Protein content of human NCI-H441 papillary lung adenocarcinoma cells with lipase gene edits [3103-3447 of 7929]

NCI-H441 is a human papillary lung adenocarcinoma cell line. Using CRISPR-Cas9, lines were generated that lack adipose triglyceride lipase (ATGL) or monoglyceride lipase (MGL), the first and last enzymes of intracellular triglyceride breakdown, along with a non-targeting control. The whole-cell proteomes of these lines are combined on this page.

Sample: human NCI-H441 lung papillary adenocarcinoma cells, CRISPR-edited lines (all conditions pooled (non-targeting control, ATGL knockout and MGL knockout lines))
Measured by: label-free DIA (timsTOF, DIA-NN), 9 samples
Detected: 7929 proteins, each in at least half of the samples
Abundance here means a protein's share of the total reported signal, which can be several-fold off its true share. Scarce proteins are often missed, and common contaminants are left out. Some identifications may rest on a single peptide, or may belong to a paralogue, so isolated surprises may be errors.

| rank | gene name | accession | abundance (ppm) | found in |
| --- | --- | --- | --- | --- |
| 3103 | UBR7 | Q8N806 | 44 | 9/9 |
| 3104 | ARHGEF5 | Q12774 | 44 | 9/9 |
| 3105 | ARFIP2 | P53365 | 44 | 9/9 |
| 3106 | NME3 | Q13232 | 44 | 9/9 |
| 3107 | GTF3C5 | Q9Y5Q8 | 44 | 9/9 |
| 3108 | RAP1A | P62834 | 44 | 9/9 |
| 3109 | UNC119B | A6NIH7 | 44 | 9/9 |
| 3110 | SNAP23 | O00161 | 44 | 9/9 |
| 3111 | NOL10 | Q9BSC4 | 44 | 9/9 |
| 3112 | CUL2 | Q13617 | 44 | 9/9 |
| 3113 | ALKBH5 | Q6P6C2 | 44 | 9/9 |
| 3114 | HDHD2 | Q9H0R4 | 44 | 9/9 |
| 3115 | AARSD1 | Q9BTE6 | 43 | 9/9 |
| 3116 | VPS51 | Q9UID3 | 43 | 9/9 |
| 3117 | CHI3L1 | P36222 | 43 | 9/9 |
| 3118 | CYSRT1 | A8MQ03 | 43 | 9/9 |
| 3119 | SDF2L1 | Q9HCN8 | 43 | 9/9 |
| 3120 | MRPS26 | Q9BYN8 | 43 | 9/9 |
| 3121 | LSM1 | O15116 | 43 | 8/9 |
| 3122 | PPM1A | P35813 | 43 | 9/9 |
| 3123 | ZFAND1 | Q8TCF1 | 43 | 9/9 |
| 3124 | ATP6V0C | P27449 | 43 | 9/9 |
| 3125 | GOLGA3 | Q08378 | 43 | 9/9 |
| 3126 | SMYD5 | Q6GMV2 | 43 | 9/9 |
| 3127 | GOLGA5 | Q8TBA6 | 43 | 9/9 |
| 3128 | NOP53 | Q9NZM5 | 43 | 9/9 |
| 3129 | APOO | Q9BUR5 | 43 | 9/9 |
| 3130 | CDKAL1 | Q5VV42 | 43 | 9/9 |
| 3131 | ATP6V1H | Q9UI12 | 43 | 9/9 |
| 3132 | PDCD2L | Q9BRP1 | 43 | 9/9 |
| 3133 | B3GAT3 | O94766 | 43 | 9/9 |
| 3134 | MTR | Q99707 | 43 | 9/9 |
| 3135 | KIAA2013 | Q8IYS2 | 43 | 9/9 |
| 3136 | PRKACA | P17612 | 43 | 9/9 |
| 3137 | INPP5B | P32019 | 43 | 9/9 |
| 3138 | ARFGAP2 | Q8N6H7 | 43 | 9/9 |
| 3139 | NFS1 | Q9Y697 | 43 | 9/9 |
| 3140 | EFL1 | Q7Z2Z2 | 43 | 9/9 |
| 3141 | MRPS9 | P82933 | 43 | 9/9 |
| 3142 | SIRT5 | Q9NXA8 | 43 | 9/9 |
| 3143 | CAV2 | P51636 | 43 | 9/9 |
| 3144 | RPRD1A | Q96P16 | 43 | 9/9 |
| 3145 | WDR4 | P57081 | 43 | 9/9 |
| 3146 | NOL6 | Q9H6R4 | 43 | 9/9 |
| 3147 | TOX4 | O94842 | 43 | 9/9 |
| 3148 | DIDO1 | Q9BTC0 | 43 | 9/9 |
| 3149 | NFATC2 | Q13469 | 43 | 9/9 |
| 3150 | RNF214 | Q8ND24 | 43 | 9/9 |
| 3151 | GCC1 | Q96CN9 | 43 | 9/9 |
| 3152 | VPS26B | Q4G0F5 | 43 | 9/9 |
| 3153 | WASHC3 | Q9Y3C0 | 43 | 9/9 |
| 3154 | TOMM6 | Q96B49 | 43 | 9/9 |
| 3155 | STARD10 | Q9Y365 | 43 | 9/9 |
| 3156 | TM7SF2 | O76062 | 43 | 9/9 |
| 3157 | SPNS1 | Q9H2V7 | 43 | 9/9 |
| 3158 | HLA-B | P01889 | 42 | 9/9 |
| 3159 | SLC35A2 | P78381 | 42 | 9/9 |
| 3160 | PEF1 | Q9UBV8 | 42 | 9/9 |
| 3161 | TNFRSF10B | O14763 | 42 | 9/9 |
| 3162 | PRRC2B | Q5JSZ5 | 42 | 9/9 |
| 3163 | SNRNP27 | Q8WVK2 | 42 | 9/9 |
| 3164 | MINPP1 | Q9UNW1 | 42 | 9/9 |
| 3165 | SMAD5 | Q99717 | 42 | 9/9 |
| 3166 | TUBB8 | Q3ZCM7 | 42 | 7/9 |
| 3167 | TBCC | Q15814 | 42 | 9/9 |
| 3168 | ATXN3 | P54252 | 42 | 9/9 |
| 3169 | BID | P55957 | 42 | 9/9 |
| 3170 | NADK2 | Q4G0N4 | 42 | 9/9 |
| 3171 | FBXO22 | Q8NEZ5 | 42 | 9/9 |
| 3172 | SEPTIN10 | Q9P0V9 | 42 | 9/9 |
| 3173 | ISG15 | P05161 | 42 | 9/9 |
| 3174 | EMC7 | Q9NPA0 | 42 | 9/9 |
| 3175 | SLFN11 | Q7Z7L1 | 42 | 9/9 |
| 3176 | LSM2 | Q9Y333 | 42 | 9/9 |
| 3177 | PTTG1IP | P53801 | 42 | 9/9 |
| 3178 | PPIP5K2 | O43314 | 42 | 9/9 |
| 3179 | RWDD4 | Q6NW29 | 42 | 9/9 |
| 3180 | GFM2 | Q969S9 | 42 | 9/9 |
| 3181 | DCTN6 | O00399 | 42 | 9/9 |
| 3182 | PGGT1B | P53609 | 42 | 9/9 |
| 3183 | NKRF | O15226 | 42 | 9/9 |
| 3184 | CCDC51 | Q96ER9 | 42 | 9/9 |
| 3185 | PPCDC | Q96CD2 | 42 | 9/9 |
| 3186 | PKP2 | Q99959 | 42 | 9/9 |
| 3187 | HECTD1 | Q9ULT8 | 42 | 9/9 |
| 3188 | TRIM56 | Q9BRZ2 | 42 | 9/9 |
| 3189 | GET4 | Q7L5D6 | 42 | 9/9 |
| 3190 | HLTF | Q14527 | 42 | 9/9 |
| 3191 | R3HDM4 | Q96D70 | 42 | 9/9 |
| 3192 | TIA1 | P31483 | 42 | 9/9 |
| 3193 | VPS52 | Q8N1B4 | 42 | 9/9 |
| 3194 | GGPS1 | O95749 | 42 | 9/9 |
| 3195 | MCFD2 | Q8NI22 | 42 | 9/9 |
| 3196 | DCUN1D5 | Q9BTE7 | 42 | 9/9 |
| 3197 | LLPH | Q9BRT6 | 42 | 9/9 |
| 3198 | ERGIC2 | Q96RQ1 | 42 | 9/9 |
| 3199 | ATG4B | Q9Y4P1 | 42 | 9/9 |
| 3200 | TSPAN13 | O95857 | 42 | 9/9 |
| 3201 | ADAM15 | Q13444 | 42 | 9/9 |
| 3202 | GAA | P10253 | 42 | 9/9 |
| 3203 | SEC14L2 | O76054 | 42 | 9/9 |
| 3204 | TIMM9 | Q9Y5J7 | 42 | 9/9 |
| 3205 | ARFGEF2 | Q9Y6D5 | 42 | 9/9 |
| 3206 | ATL2 | Q8NHH9 | 42 | 9/9 |
| 3207 | EHHADH | Q08426 | 41 | 9/9 |
| 3208 | ANKRD22 | Q5VYY1 | 41 | 9/9 |
| 3209 | XPNPEP3 | Q9NQH7 | 41 | 9/9 |
| 3210 | TNFRSF6B | O95407 | 41 | 9/9 |
| 3211 | SACM1L | Q9NTJ5 | 41 | 9/9 |
| 3212 | TP53BP2 | Q13625 | 41 | 9/9 |
| 3213 | PRCC | Q92733 | 41 | 9/9 |
| 3214 | ZNF706 | Q9Y5V0 | 41 | 9/9 |
| 3215 | JPH1 | Q9HDC5 | 41 | 9/9 |
| 3216 | LSR | Q86X29 | 41 | 9/9 |
| 3217 | EPN1 | Q9Y6I3 | 41 | 9/9 |
| 3218 | DERA | Q9Y315 | 41 | 9/9 |
| 3219 | PHF6 | Q8IWS0 | 41 | 9/9 |
| 3220 | MRPS22 | P82650 | 41 | 9/9 |
| 3221 | POGZ | Q7Z3K3 | 41 | 9/9 |
| 3222 | PHLDA1 | Q8WV24 | 41 | 9/9 |
| 3223 | TMEM68 | Q96MH6 | 41 | 9/9 |
| 3224 | AFG3L2 | Q9Y4W6 | 41 | 9/9 |
| 3225 | AKT1S1 | Q96B36 | 41 | 9/9 |
| 3226 | DIMT1 | Q9UNQ2 | 41 | 9/9 |
| 3227 | WDR70 | Q9NW82 | 41 | 9/9 |
| 3228 | FNBP1 | Q96RU3 | 41 | 9/9 |
| 3229 | NOL11 | Q9H8H0 | 41 | 9/9 |
| 3230 | KCTD21 | Q4G0X4 | 41 | 9/9 |
| 3231 | NHERF2 | Q15599 | 41 | 9/9 |
| 3232 | SDAD1 | Q9NVU7 | 41 | 9/9 |
| 3233 | CSTF1 | Q05048 | 41 | 9/9 |
| 3234 | NT5C | Q8TCD5 | 41 | 9/9 |
| 3235 | EIF2B2 | P49770 | 41 | 9/9 |
| 3236 | AVL9 | Q8NBF6 | 41 | 9/9 |
| 3237 | LUC7L | Q9NQ29 | 41 | 9/9 |
| 3238 | MED13 | Q9UHV7 | 41 | 9/9 |
| 3239 | NMRAL1 | Q9HBL8 | 41 | 9/9 |
| 3240 | CDC42BPB | Q9Y5S2 | 41 | 9/9 |
| 3241 | PIH1D1 | Q9NWS0 | 41 | 9/9 |
| 3242 | NUB1 | Q9Y5A7 | 41 | 9/9 |
| 3243 | PAPSS2 | O95340 | 41 | 9/9 |
| 3244 | PIK3C3 | Q8NEB9 | 41 | 9/9 |
| 3245 | ZC3H11A | O75152 | 41 | 9/9 |
| 3246 | TBK1 | Q9UHD2 | 41 | 9/9 |
| 3247 | GFER | P55789 | 41 | 9/9 |
| 3248 | SLC35A4 | L0R6Q1 | 41 | 9/9 |
| 3249 | ARHGAP27 | Q6ZUM4 | 41 | 9/9 |
| 3250 | PLPP3 | O14495 | 40 | 9/9 |
| 3251 | OSBPL3 | Q9H4L5 | 40 | 9/9 |
| 3252 | MRTFB | Q9ULH7 | 40 | 9/9 |
| 3253 | ASCC2 | Q9H1I8 | 40 | 9/9 |
| 3254 | MRPS12 | O15235 | 40 | 9/9 |
| 3255 | LRRC1 | Q9BTT6 | 40 | 9/9 |
| 3256 | ATXN7L3B | Q96GX2 | 40 | 9/9 |
| 3257 | PRR36 | Q9H6K5 | 40 | 9/9 |
| 3258 | RNF126 | Q9BV68 | 40 | 9/9 |
| 3259 | EPDR1 | Q9UM22 | 40 | 9/9 |
| 3260 | BCKDHA | P12694 | 40 | 9/9 |
| 3261 | PRMT3 | O60678 | 40 | 9/9 |
| 3262 | OTULIN | Q96BN8 | 40 | 9/9 |
| 3263 | ARMT1 | Q9H993 | 40 | 9/9 |
| 3264 | ANKRD13A | Q8IZ07 | 40 | 9/9 |
| 3265 | KIF13B | Q9NQT8 | 40 | 9/9 |
| 3266 | MAPRE3 | Q9UPY8 | 40 | 9/9 |
| 3267 | NUBP2 | Q9Y5Y2 | 40 | 9/9 |
| 3268 | ANAPC1 | Q9H1A4 | 40 | 9/9 |
| 3269 | DYNLT1 | P63172 | 40 | 9/9 |
| 3270 | LDAF1 | Q96B96 | 40 | 9/9 |
| 3271 | MCRIP2 | Q9BUT9 | 40 | 9/9 |
| 3272 | GLTP | Q9NZD2 | 40 | 9/9 |
| 3273 | KDSR | Q06136 | 40 | 9/9 |
| 3274 | CCDC93 | Q567U6 | 40 | 9/9 |
| 3275 | TRIP11 | Q15643 | 40 | 9/9 |
| 3276 | CDH11 | P55287 | 40 | 9/9 |
| 3277 | PSME3IP1 | Q9GZU8 | 40 | 9/9 |
| 3278 | IRGQ | Q8WZA9 | 40 | 9/9 |
| 3279 | FASTKD2 | Q9NYY8 | 40 | 9/9 |
| 3280 | SERPINB8 | P50452 | 40 | 9/9 |
| 3281 | COG1 | Q8WTW3 | 40 | 9/9 |
| 3282 | WAC | Q9BTA9 | 40 | 9/9 |
| 3283 | ALG8 | Q9BVK2 | 40 | 9/9 |
| 3284 | TMBIM1 | Q969X1 | 40 | 9/9 |
| 3285 | ISCA2 | Q86U28 | 40 | 9/9 |
| 3286 | MRPL2 | Q5T653 | 40 | 9/9 |
| 3287 | ETFDH | Q16134 | 40 | 9/9 |
| 3288 | OSBPL2 | Q9H1P3 | 40 | 9/9 |
| 3289 | YLPM1 | P49750 | 40 | 9/9 |
| 3290 | COA6 | Q5JTJ3 | 40 | 9/9 |
| 3291 | GMPR2 | Q9P2T1 | 40 | 9/9 |
| 3292 | EFEMP1 | Q12805 | 40 | 9/9 |
| 3293 | NFKB1 | P19838 | 40 | 9/9 |
| 3294 | ELAC2 | Q9BQ52 | 40 | 9/9 |
| 3295 | CNOT7 | Q9UIV1 | 40 | 9/9 |
| 3296 | RNF113A | O15541 | 40 | 9/9 |
| 3297 | RBM34 | P42696 | 40 | 9/9 |
| 3298 | CNPY3 | Q9BT09 | 40 | 9/9 |
| 3299 | DUSP3 | P51452 | 40 | 9/9 |
| 3300 | LARP4B | Q92615 | 39 | 9/9 |
| 3301 | NEK9 | Q8TD19 | 39 | 9/9 |
| 3302 | NDUFS4 | O43181 | 39 | 9/9 |
| 3303 | CUSTOS | Q96C57 | 39 | 9/9 |
| 3304 | TMEM126A | Q9H061 | 39 | 9/9 |
| 3305 | TANC1 | Q9C0D5 | 39 | 9/9 |
| 3306 | TELO2 | Q9Y4R8 | 39 | 9/9 |
| 3307 | C1orf122 | Q6ZSJ8 | 39 | 9/9 |
| 3308 | TSPAN15 | O95858 | 39 | 9/9 |
| 3309 | AJUBA | Q96IF1 | 39 | 9/9 |
| 3310 | OMA1 | Q96E52 | 39 | 9/9 |
| 3311 | TTC9C | Q8N5M4 | 39 | 9/9 |
| 3312 | AKAP9 | Q99996 | 39 | 9/9 |
| 3313 | DUSP12 | Q9UNI6 | 39 | 9/9 |
| 3314 | DDX19B | Q9UMR2 | 39 | 9/9 |
| 3315 | PLEKHA6 | Q9Y2H5 | 39 | 9/9 |
| 3316 | GTF2F1 | P35269 | 39 | 9/9 |
| 3317 | NUDT1 | P36639 | 39 | 9/9 |
| 3318 | LRRC8A | Q8IWT6 | 39 | 9/9 |
| 3319 | TMEM230 | Q96A57 | 39 | 9/9 |
| 3320 | DDX49 | Q9Y6V7 | 39 | 9/9 |
| 3321 | FOLR1 | P15328 | 39 | 9/9 |
| 3322 | DDX28 | Q9NUL7 | 39 | 9/9 |
| 3323 | MRPS5 | P82675 | 39 | 9/9 |
| 3324 | STBD1 | O95210 | 39 | 9/9 |
| 3325 | MRPL28 | Q13084 | 39 | 9/9 |
| 3326 | CD81 | P60033 | 39 | 9/9 |
| 3327 | UBQLN1 | Q9UMX0 | 39 | 9/9 |
| 3328 | KNTC1 | P50748 | 39 | 9/9 |
| 3329 | AZGP1 | P25311 | 39 | 9/9 |
| 3330 | NUBPL | Q8TB37 | 39 | 9/9 |
| 3331 | FPGS | Q05932 | 39 | 9/9 |
| 3332 | POFUT2 | Q9Y2G5 | 39 | 9/9 |
| 3333 | POLA2 | Q14181 | 39 | 9/9 |
| 3334 | FAM107B | Q9H098 | 39 | 9/9 |
| 3335 | COG5 | Q9UP83 | 39 | 9/9 |
| 3336 | CCDC43 | Q96MW1 | 39 | 9/9 |
| 3337 | TBC1D22A | Q8WUA7 | 39 | 9/9 |
| 3338 | INTS1 | Q8N201 | 39 | 9/9 |
| 3339 | TMEM184C | Q9NVA4 | 39 | 9/9 |
| 3340 | HIKESHI | Q53FT3 | 39 | 9/9 |
| 3341 | TLCD1 | Q96CP7 | 39 | 9/9 |
| 3342 | PPWD1 | Q96BP3 | 39 | 9/9 |
| 3343 | DDX52 | Q9Y2R4 | 39 | 9/9 |
| 3344 | NPM3 | O75607 | 39 | 9/9 |
| 3345 | PARL | Q9H300 | 39 | 9/9 |
| 3346 | NF1 | P21359 | 39 | 9/9 |
| 3347 | RFX1 | P22670 | 39 | 9/9 |
| 3348 | COX7C | P15954 | 39 | 8/9 |
| 3349 | STX10 | O60499 | 39 | 9/9 |
| 3350 | USP16 | Q9Y5T5 | 39 | 9/9 |
| 3351 | RAB4A | P20338 | 39 | 9/9 |
| 3352 | RING1 | Q06587 | 39 | 9/9 |
| 3353 | FOSL1 | P15407 | 39 | 9/9 |
| 3354 | SMARCA2 | P51531 | 39 | 9/9 |
| 3355 | HPF1 | Q9NWY4 | 39 | 9/9 |
| 3356 | MAN2B1 | O00754 | 39 | 9/9 |
| 3357 | ERI1 | Q8IV48 | 38 | 9/9 |
| 3358 | PIGO | Q8TEQ8 | 38 | 9/9 |
| 3359 | CASP4 | P49662 | 38 | 9/9 |
| 3360 | ARPC1A | Q92747 | 38 | 9/9 |
| 3361 | VAC14 | Q08AM6 | 38 | 9/9 |
| 3362 | TMED2 | Q15363 | 38 | 9/9 |
| 3363 | LYPLAL1 | Q5VWZ2 | 38 | 9/9 |
| 3364 | NDUFC2 | O95298 | 38 | 9/9 |
| 3365 | SFSWAP | Q12872 | 38 | 9/9 |
| 3366 | BCL7C | Q8WUZ0 | 38 | 9/9 |
| 3367 | FHL3 | Q13643 | 38 | 9/9 |
| 3368 | INTS2 | Q9H0H0 | 38 | 9/9 |
| 3369 | LAMTOR3 | Q9UHA4 | 38 | 9/9 |
| 3370 | ABCC1 | P33527 | 38 | 9/9 |
| 3371 | ADD1 | P35611 | 38 | 9/9 |
| 3372 | TMEM30B | Q3MIR4 | 38 | 9/9 |
| 3373 | TRIQK | Q629K1 | 38 | 8/9 |
| 3374 | YKT6 | O15498 | 38 | 9/9 |
| 3375 | TRAPPC1 | Q9Y5R8 | 38 | 9/9 |
| 3376 | AGO1 | Q9UL18 | 38 | 9/9 |
| 3377 | EPPK1 | P58107 | 38 | 9/9 |
| 3378 | ELF1 | P32519 | 38 | 9/9 |
| 3379 | GPHN | Q9NQX3 | 38 | 9/9 |
| 3380 | AQR | O60306 | 38 | 9/9 |
| 3381 | BPHL | Q86WA6 | 38 | 9/9 |
| 3382 | ATP5F1E/ATP5F1EP2 | P56381 | 38 | 9/9 |
| 3383 | SMPD4 | Q9NXE4 | 38 | 9/9 |
| 3384 | ACTR1B | P42025 | 38 | 9/9 |
| 3385 | TTI1 | O43156 | 38 | 9/9 |
| 3386 | TSPAN1 | O60635 | 38 | 9/9 |
| 3387 | MTCH1 | Q9NZJ7 | 38 | 9/9 |
| 3388 | NAA35 | Q5VZE5 | 38 | 9/9 |
| 3389 | YY1 | P25490 | 38 | 9/9 |
| 3390 | CREBBP | Q92793 | 38 | 9/9 |
| 3391 | GLE1 | Q53GS7 | 38 | 9/9 |
| 3392 | AKAP13 | Q12802 | 38 | 9/9 |
| 3393 | UBR5 | O95071 | 38 | 9/9 |
| 3394 | POTEI | P0CG38 | 38 | 9/9 |
| 3395 | DNAJB6 | O75190 | 38 | 9/9 |
| 3396 | WDR13 | Q9H1Z4 | 38 | 9/9 |
| 3397 | NCOR1 | O75376 | 38 | 9/9 |
| 3398 | SYMPK | Q92797 | 38 | 9/9 |
| 3399 | RBM7 | Q9Y580 | 38 | 9/9 |
| 3400 | GGCX | P38435 | 38 | 9/9 |
| 3401 | TTC13 | Q8NBP0 | 38 | 9/9 |
| 3402 | MECR | Q9BV79 | 37 | 9/9 |
| 3403 | MTA1 | Q13330 | 37 | 9/9 |
| 3404 | SPPL2A | Q8TCT8 | 37 | 9/9 |
| 3405 | ERI3 | O43414 | 37 | 9/9 |
| 3406 | SUPT5H | O00267 | 37 | 9/9 |
| 3407 | ENPP4 | Q9Y6X5 | 37 | 9/9 |
| 3408 | SFXN2 | Q96NB2 | 37 | 9/9 |
| 3409 | RAB9A | P51151 | 37 | 9/9 |
| 3410 | CHMP1B | Q7LBR1 | 37 | 9/9 |
| 3411 | B3GNT3 | Q9Y2A9 | 37 | 9/9 |
| 3412 | PHACTR4 | Q8IZ21 | 37 | 9/9 |
| 3413 | GATAD2B | Q8WXI9 | 37 | 9/9 |
| 3414 | PACSIN3 | Q9UKS6 | 37 | 9/9 |
| 3415 | TRIR | Q9BQ61 | 37 | 9/9 |
| 3416 | TRNT1 | Q96Q11 | 37 | 9/9 |
| 3417 | POLR1B | Q9H9Y6 | 37 | 9/9 |
| 3418 | KDM5A | P29375 | 37 | 9/9 |
| 3419 | STX17 | P56962 | 37 | 9/9 |
| 3420 | NDUFA6 | P56556 | 37 | 9/9 |
| 3421 | CARM1 | Q86X55 | 37 | 9/9 |
| 3422 | PDCL3 | Q9H2J4 | 37 | 9/9 |
| 3423 | RPF2 | Q9H7B2 | 37 | 9/9 |
| 3424 | DDX24 | Q9GZR7 | 37 | 9/9 |
| 3425 | CUTC | Q9NTM9 | 37 | 9/9 |
| 3426 | DPM3 | Q9P2X0 | 37 | 9/9 |
| 3427 | PHLDA2 | Q53GA4 | 37 | 9/9 |
| 3428 | USP32 | Q8NFA0 | 37 | 9/9 |
| 3429 | WDR82 | Q6UXN9 | 37 | 9/9 |
| 3430 | PTGR1 | Q14914 | 37 | 9/9 |
| 3431 | VAV2 | P52735 | 37 | 9/9 |
| 3432 | NDUFA3 | O95167 | 37 | 9/9 |
| 3433 | FIBP | O43427 | 37 | 9/9 |
| 3434 | FMR1 | Q06787 | 37 | 9/9 |
| 3435 | ARL6IP6 | Q8N6S5 | 37 | 9/9 |
| 3436 | PITPNA | Q00169 | 37 | 9/9 |
| 3437 | CHM | P24386 | 37 | 9/9 |
| 3438 | MOV10 | Q9HCE1 | 37 | 9/9 |
| 3439 | ARIH1 | Q9Y4X5 | 37 | 9/9 |
| 3440 | LRPAP1 | P30533 | 37 | 9/9 |
| 3441 | POGLUT1 | Q8NBL1 | 37 | 9/9 |
| 3442 | MAVS | Q7Z434 | 37 | 9/9 |
| 3443 | CWF19L1 | Q69YN2 | 37 | 9/9 |
| 3444 | RIN1 | Q13671 | 37 | 9/9 |
| 3445 | ARGLU1 | Q9NWB6 | 37 | 9/9 |
| 3446 | WDR46 | O15213 | 37 | 9/9 |
| 3447 | COG4 | Q9H9E3 | 37 | 9/9 |